**SCO2164 Integral membrane efflux protein, Streptomyces coelicolor**

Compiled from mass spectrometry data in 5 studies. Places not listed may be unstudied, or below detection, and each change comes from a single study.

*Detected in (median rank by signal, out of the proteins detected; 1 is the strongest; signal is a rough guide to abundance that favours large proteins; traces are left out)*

  cultured cells [rank 450 of 1800 (4 studies, 200 to 1200)]

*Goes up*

  M1152 vs M145 at 33 h after inoculation, in mycelium of Streptomyces coelicolor M1152 from batch fermentations vs mycelium of Streptomyces coelicolor M145 from batch fermentations: 1.6-fold (n=3)
  strain 2H1A vs wild type, in Streptomyces coelicolor colonies grown on SFM agar: 3.3-fold (n=3)
  strain 2H1I vs wild type, in Streptomyces coelicolor colonies grown on SFM agar: 6.5-fold (n=3)
  strain 8H1B vs wild type, in Streptomyces coelicolor colonies grown on SFM agar: 1.9-fold (n=3)
  strain 9H1A vs wild type, in Streptomyces coelicolor colonies grown on SFM agar: 9.5-fold (n=3)
  strain 9H1B vs wild type, in Streptomyces coelicolor colonies grown on SFM agar: 1.9-fold (n=3)

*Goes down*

  41 h vs 29 h after inoculation (after vs before phosphate depletion), in mycelium of Streptomyces coelicolor M145 from batch fermentations: 2.7-fold (n=3)
  65 h vs 33 h after inoculation (after vs before phosphate depletion), in mycelium of Streptomyces coelicolor M1152 from batch fermentations: 3.3-fold (n=3)
  wblC deletion vs wild type, both treated with tetracycline, in 70S ribosome fractions from Streptomyces coelicolor A3(2) wblC deletion mutant cells vs 70S ribosome fractions from wild-type Streptomyces coelicolor A3(2) cells: 2-fold (n=4)